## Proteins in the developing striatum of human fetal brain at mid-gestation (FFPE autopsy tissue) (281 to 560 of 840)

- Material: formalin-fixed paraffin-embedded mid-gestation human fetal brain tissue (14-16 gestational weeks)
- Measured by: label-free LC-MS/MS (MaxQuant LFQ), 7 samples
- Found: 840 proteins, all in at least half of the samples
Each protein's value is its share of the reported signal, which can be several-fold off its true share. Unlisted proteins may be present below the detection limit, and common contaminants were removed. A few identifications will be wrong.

Peroxiredoxin-6 (PRDX6) [P30041]: 190 ppm; Stress-induced-phosphoprotein 1 (STIP1) [P31948]: 190 ppm, seen in 6 of 7; ProSAAS (PCSK1N) [Q9UHG2]: 190 ppm; RNA-binding protein Raly (RALY) [Q9UKM9]: 190 ppm; Paralemmin-1 (PALM) [O75781]: 190 ppm; ATP-dependent RNA helicase A (DHX9) [Q08211]: 190 ppm; N-acetyl-D-glucosamine kinase (NAGK) [Q9UJ70]: 190 ppm; Tubulin alpha-1B chain (TUBA1B) [P68363]: 190 ppm, seen in 6 of 7; Large ribosomal subunit protein uL5 (RPL11) [P62913]: 190 ppm; DNA repair nuclease/redox regulator APEX1 (APEX1) [P27695]: 190 ppm; Alpha-tubulin N-acetyltransferase 1 (ATAT1) [Q5SQI0]: 190 ppm; Acyl-CoA-binding protein (DBI) [P07108]: 190 ppm; Proteasome subunit alpha type-5 (PSMA5) [P28066]: 190 ppm; Heterogeneous nuclear ribonucleoprotein M (HNRNPM) [P52272]: 190 ppm; E3 ubiquitin-protein ligase NEDD4-like (NEDD4L) [Q96PU5]: 190 ppm; Heterogeneous nuclear ribonucleoprotein Q (SYNCRIP) [O60506]: 180 ppm; PITH domain-containing protein 1 (PITHD1) [Q9GZP4]: 180 ppm; Ras-related protein Rab-5C (RAB5C) [P51148]: 180 ppm.
U6 snRNA-associated Sm-like protein LSm8 (LSM8) [O95777]: 180 ppm; Glyoxalase domain-containing protein 4 (GLOD4) [Q9HC38]: 180 ppm; Hexokinase-1 (HK1) [P19367]: 180 ppm; Limbic system-associated membrane protein (LSAMP) [Q13449]: 180 ppm; cAMP-dependent protein kinase type II-beta regulatory subunit (PRKAR2B) [P31323]: 180 ppm; Hsc70-interacting protein (ST13/ST13P4/ST13P5) [P50502]: 180 ppm; Small ribosomal subunit protein uS7 (RPS5) [P46782]: 180 ppm; Polypyrimidine tract-binding protein 2 (PTBP2) [Q9UKA9]: 180 ppm; Large ribosomal subunit protein eL30 (RPL30) [P62888]: 180 ppm, seen in 6 of 7; Small ribosomal subunit protein eS10 (RPS10/RPS10P5) [P46783]: 180 ppm; ADP-ribosylation factor 1 (ARF1/ARF3) [P84077]: 180 ppm; Parkinson disease protein 7 (PARK7) [Q99497]: 180 ppm; RuvB-like 1 (RUVBL1) [Q9Y265]: 180 ppm; Protein lin-7 homolog C (LIN7C/LIN7A) [Q9NUP9]: 180 ppm; DNA topoisomerase 2-beta (TOP2B) [Q02880]: 180 ppm; Kinesin-like protein KIF2A (KIF2A) [O00139]: 170 ppm; Proteasome subunit alpha type-3 (PSMA3) [P25788]: 170 ppm; Transformer-2 protein homolog alpha (TRA2A) [Q13595]: 170 ppm, seen in 6 of 7.
Microtubule-associated protein 4 (MAP4) [P27816]: 170 ppm; Adenosine 5'-monophosphoramidase HINT1 (HINT1) [P49773]: 170 ppm; SAP domain-containing ribonucleoprotein (SARNP) [P82979]: 170 ppm, seen in 6 of 7; Nucleoside diphosphate kinase B (NME2/NME2P1) [P22392]: 170 ppm; F-actin-capping protein subunit alpha-1 (CAPZA1) [P52907]: 170 ppm; Non-selective voltage-gated ion channel VDAC1 (VDAC1) [P21796]: 170 ppm; Myosin regulatory light chain 12A (MYL12A/MYL12B) [P19105]: 170 ppm; Dynactin subunit 1 (DCTN1) [Q14203]: 170 ppm, seen in 6 of 7; Small ribosomal subunit protein uS8 (RPS15A) [P62244]: 170 ppm; Cytoplasmic dynein 1 intermediate chain 2 (DYNC1I2) [Q13409]: 170 ppm; Polyadenylate-binding protein 2 (PABPN1/BCL2L2) [Q86U42]: 170 ppm; Large ribosomal subunit protein eL8 (RPL7A) [P62424]: 170 ppm; Calcium-regulated heat-stable protein 1 (CARHSP1) [Q9Y2V2]: 170 ppm, seen in 6 of 7; Proteasome subunit alpha type-2 (PSMA2) [P25787]: 170 ppm; Non-selective voltage-gated ion channel VDAC2 (VDAC2) [P45880]: 170 ppm; Protein phosphatase 3 catalytic subunit alpha (PPP3CA) [Q08209]: 170 ppm; Neuronal-specific septin-3 (SEPTIN3) [Q9UH03]: 170 ppm; T-complex protein 1 subunit epsilon (CCT5) [P48643]: 170 ppm.
Aldo-keto reductase family 1 member B1 (AKR1B1) [P15121]: 160 ppm, seen in 6 of 7; Tropomyosin alpha-4 chain (TPM4) [P67936]: 160 ppm; Chronophin (PDXP) [Q96GD0]: 160 ppm; Calnexin (CANX) [P27824]: 160 ppm; Small ribosomal subunit protein eS26 (RPS26/RPS26P11) [P62854]: 160 ppm, seen in 6 of 7; Serine/threonine-protein kinase OSR1 (OXSR1) [O95747]: 160 ppm; Proteasome subunit alpha type-4 (PSMA4) [P25789]: 160 ppm, seen in 5 of 7; Glycogen phosphorylase, brain form (PYGB) [P11216]: 160 ppm; Fructose-bisphosphate aldolase C (ALDOC) [P09972]: 160 ppm; Annexin A6 (ANXA6) [P08133]: 160 ppm; Neurofilament light polypeptide (NEFL) [P07196]: 160 ppm, seen in 6 of 7; Proline-rich protein 36 (PRR36) [Q9H6K5]: 160 ppm; Serine/arginine-rich splicing factor 9 (SRSF9) [Q13242]: 160 ppm; Nascent polypeptide-associated complex subunit alpha (NACA) [Q13765]: 160 ppm; 14 kDa phosphohistidine phosphatase (PHPT1) [Q9NRX4]: 160 ppm, seen in 4 of 7; Serine/threonine-protein phosphatase 2A 56 kDa regulatory subunit epsilon isoform (PPP2R5E) [Q16537]: 150 ppm; Glia maturation factor beta (GMFB) [P60983]: 150 ppm, seen in 6 of 7; Small ribosomal subunit protein eS1 (RPS3A) [P61247]: 150 ppm.
Serine--tRNA ligase, cytoplasmic (SARS1) [P49591]: 150 ppm, seen in 6 of 7; Ubiquitin-like protein NEDD8 (NEDD8) [Q15843]: 150 ppm; CB1 cannabinoid receptor-interacting protein 1 (CNRIP1) [Q96F85]: 150 ppm, seen in 5 of 7; Glucose 1,6-bisphosphate synthase (PGM2L1) [Q6PCE3]: 150 ppm; cAMP-dependent protein kinase catalytic subunit beta (PRKACB) [P22694]: 150 ppm; Prohibitin-2 (PHB2) [Q99623]: 150 ppm; Centrosomal protein of 170 kDa (CEP170) [Q5SW79]: 150 ppm; Septin-2 (SEPTIN2) [Q15019]: 150 ppm, seen in 6 of 7; Small ribosomal subunit protein uS17 (RPS11) [P62280]: 150 ppm; Acidic leucine-rich nuclear phosphoprotein 32 family member A (ANP32A) [P39687]: 150 ppm, seen in 5 of 7; Bifunctional phosphoribosylaminoimidazole carboxylase/phosphoribosylaminoimidazole succinocarboxamide synthetase (PAICS) [P22234]: 150 ppm; High mobility group protein B2 (HMGB2) [P26583]: 150 ppm; Adapter molecule crk (CRK) [P46108]: 150 ppm; Sodium/potassium-transporting ATPase subunit beta-1 (ATP1B1) [P05026]: 150 ppm, seen in 6 of 7; AP-2 complex subunit alpha-1 (AP2A1) [O95782]: 150 ppm; Ubiquitin-like FUBI-ribosomal protein eS30 fusion protein (FAU) [P62861]: 150 ppm, seen in 6 of 7; Microtubule-associated protein RP/EB family member 1 (MAPRE1) [Q15691]: 150 ppm; Guanine nucleotide-binding protein G(s) subunit alpha isoforms short (GNAS) [P63092]: 150 ppm, seen in 6 of 7.
Myosin-10 (MYH10) [P35580]: 140 ppm; Cold-inducible RNA-binding protein (CIRBP) [Q14011]: 140 ppm; 3-hydroxyacyl-CoA dehydrogenase type-2 (HSD17B10) [Q99714]: 140 ppm; Histone-binding protein RBBP4 (RBBP4) [Q09028]: 140 ppm, seen in 5 of 7; U6 snRNA-associated Sm-like protein LSm2 (LSM2) [Q9Y333]: 140 ppm; Dynamin-1-like protein (DNM1L) [O00429]: 140 ppm, seen in 6 of 7; Exocyst complex component 3-like protein 4 (EXOC3L4) [Q17RC7]: 140 ppm, seen in 4 of 7; High mobility group protein B3 (HMGB3) [O15347]: 140 ppm, seen in 5 of 7; Septin-5 (SEPTIN5) [Q99719]: 140 ppm; Synaptic vesicle membrane protein VAT-1 homolog (VAT1) [Q99536]: 140 ppm; Nucleosome assembly protein 1-like 4 (NAP1L4) [Q99733]: 140 ppm; ELAV-like protein 2 (ELAVL2) [Q12926]: 140 ppm; Heterogeneous nuclear ribonucleoprotein A3 (HNRNPA3) [P51991]: 140 ppm, seen in 6 of 7; LIM and SH3 domain protein 1 (LASP1) [Q14847]: 140 ppm, seen in 6 of 7; Interleukin enhancer-binding factor 3 (ILF3) [Q12906]: 140 ppm; Prefoldin subunit 2 (PFDN2) [Q9UHV9]: 140 ppm, seen in 6 of 7; Stress-70 protein, mitochondrial (HSPA9) [P38646]: 140 ppm; Cystatin-B (CSTB) [P04080]: 140 ppm.
Aldo-keto reductase family 1 member A1 (AKR1A1) [P14550]: 140 ppm, seen in 6 of 7; Non-POU domain-containing octamer-binding protein (NONO) [Q15233]: 140 ppm; Myosin light polypeptide 6 (MYL6) [P60660]: 130 ppm, seen in 6 of 7; MYG1 exonuclease (MYG1) [Q9HB07]: 130 ppm; Dynactin subunit 2 (DCTN2) [Q13561]: 130 ppm, seen in 6 of 7; ATP-dependent 6-phosphofructokinase, liver type (PFKL) [P17858]: 130 ppm; CAP-Gly domain-containing linker protein 2 (CLIP2) [Q9UDT6]: 130 ppm; Small ribosomal subunit protein eS4, X isoform (RPS4X) [P62701]: 130 ppm; Mitogen-activated protein kinase 1 (MAPK1) [P28482]: 130 ppm, seen in 5 of 7; Heterogeneous nuclear ribonucleoprotein A/B (HNRNPAB) [Q99729]: 130 ppm; Membrane-associated progesterone receptor component 2 (PGRMC2) [O15173]: 130 ppm; Proteasome subunit alpha type-7 (PSMA7/PSMA8) [O14818]: 130 ppm; Dolichyl-diphosphooligosaccharide--protein glycosyltransferase subunit 1 (RPN1) [P04843]: 130 ppm; Centromere protein V (CENPV) [Q7Z7K6]: 130 ppm, seen in 6 of 7; SH3 domain-binding glutamic acid-rich-like protein 3 (SH3BGRL3) [Q9H299]: 130 ppm, seen in 6 of 7; Vesicle-associated membrane protein-associated protein B/C (VAPB) [O95292]: 130 ppm; UTP--glucose-1-phosphate uridylyltransferase (UGP2) [Q16851]: 130 ppm, seen in 6 of 7; Ubiquitin-fold modifier 1 (UFM1) [P61960]: 130 ppm, seen in 6 of 7.
GTPase KRas (KRAS) [P01116]: 120 ppm; ATP synthase peripheral stalk subunit OSCP, mitochondrial (ATP5PO) [P48047]: 120 ppm; Protein RCC2 (RCC2) [Q9P258]: 120 ppm; PC4 and SFRS1-interacting protein (PSIP1) [O75475]: 120 ppm, seen in 6 of 7; Ubiquitin-conjugating enzyme E2 variant 1 (UBE2V1) [Q13404]: 120 ppm, seen in 6 of 7; V-type proton ATPase catalytic subunit A (ATP6V1A) [P38606]: 120 ppm; Adapter SH3BGRL (SH3BGRL) [O75368]: 120 ppm; Receptor-type tyrosine-protein phosphatase S (PTPRS) [Q13332]: 120 ppm; Eukaryotic translation initiation factor 5A-1 (EIF5A/EIF5A2) [P63241]: 120 ppm; Ras-related protein Rab-18 (RAB18) [Q9NP72]: 120 ppm; Small ribosomal subunit protein uS12 (RPS23) [P62266]: 120 ppm; Septin-7 (SEPTIN7) [Q16181]: 120 ppm; Coronin-1A (CORO1A) [P31146]: 120 ppm; Heat shock protein beta-1 (HSPB1) [P04792]: 120 ppm; Thioredoxin (TXN) [P10599]: 120 ppm; Large ribosomal subunit protein uL6 (RPL9) [P32969]: 120 ppm; Alpha-adducin (ADD1) [P35611]: 120 ppm; Neurotrimin (NTM) [Q9P121]: 120 ppm.
Serine/threonine-protein phosphatase PP1-beta catalytic subunit (PPP1CB) [P62140]: 120 ppm; Sodium/potassium-transporting ATPase subunit alpha-1 (ATP1A1) [P05023]: 120 ppm; Adenosylhomocysteinase 3 (AHCYL2) [Q96HN2]: 120 ppm, seen in 6 of 7; Transcription intermediary factor 1-beta (TRIM28) [Q13263]: 120 ppm; Microtubule-actin cross-linking factor 1, isoforms 1/2/3/4/5 (MACF1) [Q9UPN3]: 120 ppm; Scaffold attachment factor B1 (SAFB) [Q15424]: 120 ppm; Serine/threonine-protein phosphatase 2B catalytic subunit beta isoform (PPP3CB) [P16298]: 110 ppm; Dihydrolipoyllysine-residue succinyltransferase component of 2-oxoglutarate dehydrogenase complex, mitochondrial (DLST) [P36957]: 110 ppm; Amino acid transporter heavy chain SLC3A2 (SLC3A2) [P08195]: 110 ppm; Phenylalanine--tRNA ligase alpha subunit (FARSA) [Q9Y285]: 110 ppm, seen in 6 of 7; Serine/threonine-protein phosphatase 2A catalytic subunit alpha isoform (PPP2CA/PPP2CB) [P67775]: 110 ppm, seen in 5 of 7; Large ribosomal subunit protein uL4 (RPL4) [P36578]: 110 ppm; Inositol-3-phosphate synthase 1 (ISYNA1) [Q9NPH2]: 110 ppm; Cadherin-2 (CDH2) [P19022]: 110 ppm, seen in 5 of 7; BTB/POZ domain-containing protein KCTD12 (KCTD12) [Q96CX2]: 110 ppm, seen in 6 of 7; Thiosulfate:glutathione sulfurtransferase (TSTD1) [Q8NFU3]: 110 ppm; Microtubule cross-linking factor 3 (MTCL3) [Q5TF21]: 110 ppm; Valine--tRNA ligase (VARS1) [P26640]: 110 ppm, seen in 5 of 7.
Protein RUFY3 (RUFY3) [Q7L099]: 110 ppm; Cell cycle and apoptosis regulator protein 2 (CCAR2) [Q8N163]: 110 ppm; Leukocyte surface antigen CD47 (CD47) [Q08722]: 110 ppm, seen in 4 of 7; Dihydropteridine reductase (QDPR) [P09417]: 110 ppm, seen in 6 of 7; Proteasome subunit beta type-3 (PSMB3) [P49720]: 110 ppm, seen in 6 of 7; ATP synthase F(1) complex subunit delta, mitochondrial (ATP5F1D) [P30049]: 100 ppm; Ras-related protein Rab-10 (RAB10) [P61026]: 100 ppm, seen in 6 of 7; Putative uncharacterized protein LOC400499 (Q6ZTK2): 100 ppm, seen in 5 of 7; Ras-related protein Rap-1b (RAP1B/RAP1A/RAP1BL) [P61224]: 100 ppm, seen in 6 of 7; Large ribosomal subunit protein P2 (RPLP2) [P05387]: 100 ppm, seen in 6 of 7; Tripartite motif-containing protein 2 (TRIM2) [Q9C040]: 100 ppm, seen in 6 of 7; Tubulin-folding cofactor B (TBCB) [Q99426]: 100 ppm; V-type proton ATPase subunit G 2 (ATP6V1G2) [O95670]: 100 ppm, seen in 6 of 7; ATP-dependent 6-phosphofructokinase, platelet type (PFKP) [Q01813]: 100 ppm; Vesicle-fusing ATPase (NSF) [P46459]: 100 ppm, seen in 6 of 7; ATP-dependent RNA helicase DDX3X (DDX3X/DDX3Y) [O00571]: 100 ppm; dCTP pyrophosphatase 1 (DCTPP1) [Q9H773]: 100 ppm, seen in 6 of 7; Adenosylhomocysteinase (AHCY) [P23526]: 100 ppm.
Proteasome subunit alpha type-1 (PSMA1) [P25786]: 99 ppm, seen in 6 of 7; Citrate synthase, mitochondrial (CS) [O75390]: 97 ppm; Band 4.1-like protein 1 (EPB41L1) [Q9H4G0]: 97 ppm, seen in 6 of 7; Serine/threonine-protein phosphatase PP1-gamma catalytic subunit (PPP1CC) [P36873]: 97 ppm; FACT complex subunit SSRP1 (SSRP1) [Q08945]: 96 ppm, seen in 5 of 7; Microtubule-associated protein 1 light chain 3 beta (MAP1LC3B/MAP1LC3B2) [Q9GZQ8]: 95 ppm, seen in 5 of 7; Calcium/calmodulin-dependent protein kinase type II subunit alpha (CAMK2A) [Q9UQM7]: 95 ppm; Calcium/calmodulin-dependent protein kinase type II subunit beta (CAMK2B) [Q13554]: 95 ppm; Clathrin coat assembly protein AP180 (SNAP91) [O60641]: 94 ppm; 28 kDa heat- and acid-stable phosphoprotein (PDAP1) [Q13442]: 94 ppm; Transgelin-3 (TAGLN3) [Q9UI15]: 93 ppm; Tropomyosin alpha-1 chain (TPM1) [P09493]: 93 ppm; Ubiquitin-conjugating enzyme E2 G1 (UBE2G1) [P62253]: 93 ppm; Angiotensinogen (AGT) [P01019]: 93 ppm, seen in 6 of 7; Ephrin type-A receptor 4 (EPHA4) [P54764]: 93 ppm; Neurofilament medium polypeptide (NEFM) [P07197]: 92 ppm, seen in 6 of 7; Protein-L-isoaspartate(D-aspartate) O-methyltransferase (PCMT1) [P22061]: 92 ppm; Unconventional myosin-Va (MYO5A) [Q9Y4I1]: 92 ppm.
Ras-related protein Rab-3A (RAB3A) [P20336]: 91 ppm; Catenin beta-1 (CTNNB1) [P35222]: 91 ppm; 14-3-3 protein beta/alpha (YWHAB) [P31946]: 91 ppm; Neural cell adhesion molecule L1-like protein (CHL1) [O00533]: 91 ppm, seen in 6 of 7; Protein phosphatase 1 regulatory subunit 7 (PPP1R7) [Q15435]: 90 ppm; Ubiquilin-4 (UBQLN4/UBQLN1) [Q9NRR5]: 90 ppm, seen in 6 of 7; Calsyntenin-1 (CLSTN1) [O94985]: 89 ppm; Ubiquitin thioesterase OTUB1 (OTUB1) [Q96FW1]: 89 ppm; Protein Dr1 (DR1) [Q01658]: 89 ppm; Afadin (AFDN) [P55196]: 89 ppm; Dynactin subunit 3 (DCTN3) [O75935]: 88 ppm, seen in 6 of 7; Receptor-type tyrosine-protein phosphatase zeta (PTPRZ1) [P23471]: 87 ppm, seen in 6 of 7; Neurofascin (NFASC) [O94856]: 86 ppm; B-cell lymphoma/leukemia 11B (BCL11B) [Q9C0K0]: 86 ppm, seen in 6 of 7; Immunoglobulin superfamily member 3 (IGSF3) [O75054]: 86 ppm; Filamin-A (FLNA) [P21333]: 86 ppm; ADP-ribosylation factor-like protein 3 (ARL3) [P36405]: 85 ppm, seen in 6 of 7; Syntaxin-1B (STX1B) [P61266]: 85 ppm.
Immunoglobulin-binding protein 1 (IGBP1) [P78318]: 85 ppm, seen in 6 of 7; Polypyrimidine tract-binding protein 1 (PTBP1) [P26599]: 84 ppm; Alpha-centractin (ACTR1A) [P61163]: 83 ppm, seen in 6 of 7; Cathepsin D (CTSD) [P07339]: 82 ppm, seen in 5 of 7; Small ribosomal subunit protein eS21 (RPS21) [P63220]: 82 ppm, seen in 6 of 7; X-ray repair cross-complementing protein 5 (XRCC5) [P13010]: 81 ppm, seen in 5 of 7; Isocitrate dehydrogenase [NADP], mitochondrial (IDH2) [P48735]: 81 ppm, seen in 6 of 7; C-terminal-binding protein 1 (CTBP1) [Q13363]: 81 ppm; Kelch repeat and BTB domain-containing protein 11 (KBTBD11) [O94819]: 80 ppm, seen in 6 of 7; Carbonyl reductase [NADPH] 1 (CBR1) [P16152]: 79 ppm; Trifunctional purine biosynthetic protein adenosine-3 (GART) [P22102]: 79 ppm, seen in 6 of 7; RNA-binding protein FUS (FUS) [P35637]: 79 ppm; Hepatoma-derived growth factor (HDGF) [P51858]: 78 ppm, seen in 6 of 7; Glutathione synthetase (GSS) [P48637]: 78 ppm, seen in 6 of 7; Immunoglobulin superfamily member 21 (IGSF21) [Q96ID5]: 78 ppm; Proteasome subunit beta type-4 (PSMB4) [P28070]: 78 ppm, seen in 5 of 7; Kinesin-1 heavy chain (KIF5B) [P33176]: 78 ppm, seen in 6 of 7; Probable ATP-dependent RNA helicase DDX6 (DDX6) [P26196]: 77 ppm.
Serine/threonine-protein kinase PAK 2 (PAK2) [Q13177]: 77 ppm, seen in 6 of 7; Reticulon-1 (RTN1) [Q16799]: 76 ppm; Glypican-1 (GPC1) [P35052]: 76 ppm, seen in 4 of 7; F-actin-capping protein subunit beta (CAPZB) [P47756]: 76 ppm, seen in 4 of 7; Eukaryotic translation initiation factor 2 subunit 3B (EIF2S3B/EIF2S3) [Q2VIR3]: 75 ppm, seen in 6 of 7; Serine/arginine-rich splicing factor 11 (SRSF11) [Q05519]: 75 ppm, seen in 6 of 7; Thioredoxin domain-containing protein 17 (TXNDC17) [Q9BRA2]: 75 ppm; Proliferation-associated protein 2G4 (PA2G4) [Q9UQ80]: 75 ppm, seen in 5 of 7; RNA-splicing ligase RtcB homolog (RTCB) [Q9Y3I0]: 75 ppm, seen in 6 of 7; NADH-cytochrome b5 reductase 3 (CYB5R3) [P00387]: 74 ppm; Peroxisomal multifunctional enzyme type 2 (HSD17B4) [P51659]: 73 ppm; Acetyl-CoA acetyltransferase, cytosolic (ACAT2) [Q9BWD1]: 73 ppm; 5'-3' exonuclease PLD3 (PLD3) [Q8IV08]: 72 ppm, seen in 5 of 7; 26S proteasome regulatory subunit 6A (PSMC3) [P17980]: 70 ppm; Growth factor receptor-bound protein 2 (GRB2) [P62993]: 70 ppm; Cytochrome c oxidase subunit 5A, mitochondrial (COX5A) [P20674]: 70 ppm; Obg-like ATPase 1 (OLA1) [Q9NTK5]: 70 ppm, seen in 5 of 7; DNA-dependent protein kinase catalytic subunit (PRKDC) [P78527]: 70 ppm.
Cleavage and polyadenylation specificity factor subunit 6 (CPSF6) [Q16630]: 70 ppm, seen in 6 of 7; LEM domain-containing protein 2 (LEMD2) [Q8NC56]: 70 ppm, seen in 5 of 7; DNA topoisomerase 1 (TOP1) [P11387]: 69 ppm, seen in 5 of 7; Prelamin-A/C (LMNA) [P02545]: 69 ppm; Hepatoma-derived growth factor-related protein 3 (HDGFL3) [Q9Y3E1]: 69 ppm, seen in 4 of 7; Synaptosomal-associated protein 25 (SNAP25) [P60880]: 69 ppm, seen in 6 of 7; ADP/ATP translocase 3 (SLC25A6) [P12236]: 68 ppm, seen in 6 of 7; Neuronal cell adhesion molecule (NRCAM) [Q92823]: 67 ppm, seen in 6 of 7; Guanine nucleotide-binding protein G(i) subunit alpha-2 (GNAI2) [P04899]: 67 ppm; Cytochrome b-c1 complex subunit Rieske, mitochondrial (UQCRFS1/UQCRFS1P1) [P47985]: 67 ppm, seen in 5 of 7; Prefoldin subunit 6 (PFDN6) [O15212]: 66 ppm, seen in 6 of 7; Actin-related protein 3 (ACTR3) [P61158]: 66 ppm, seen in 5 of 7; Ubiquitin carboxyl-terminal hydrolase 10 (USP10) [Q14694]: 65 ppm, seen in 6 of 7; Protein disulfide-isomerase A6 (PDIA6) [Q15084]: 65 ppm, seen in 4 of 7; Heat shock protein 105 kDa (HSPH1) [Q92598]: 65 ppm, seen in 6 of 7; Receptor-type tyrosine-protein phosphatase F (PTPRF) [P10586]: 65 ppm, seen in 6 of 7; ATP synthase F(1) complex subunit gamma, mitochondrial (ATP5F1C) [P36542]: 64 ppm, seen in 6 of 7; Y-box-binding protein 1 (YBX1) [P67809]: 64 ppm, seen in 6 of 7.
26S proteasome regulatory subunit 7 (PSMC2) [P35998]: 64 ppm, seen in 6 of 7; Protein mago nashi homolog 2 (MAGOHB) [Q96A72]: 64 ppm, seen in 4 of 7; Nuclear mitotic apparatus protein 1 (NUMA1) [Q14980]: 63 ppm, seen in 6 of 7; Chromobox protein homolog 1 (CBX1) [P83916]: 63 ppm; Acylphosphatase-1 (ACYP1) [P07311]: 63 ppm, seen in 5 of 7; S-adenosylmethionine synthase isoform type-2 (MAT2A) [P31153]: 63 ppm, seen in 5 of 7; C-1-tetrahydrofolate synthase, cytoplasmic (MTHFD1) [P11586]: 63 ppm, seen in 6 of 7; Heterogeneous nuclear ribonucleoprotein L (HNRNPL) [P14866]: 63 ppm, seen in 5 of 7; Vesicle-associated membrane protein 2 (VAMP2) [P63027]: 63 ppm, seen in 5 of 7; Aspartate aminotransferase, mitochondrial (GOT2) [P00505]: 63 ppm, seen in 6 of 7.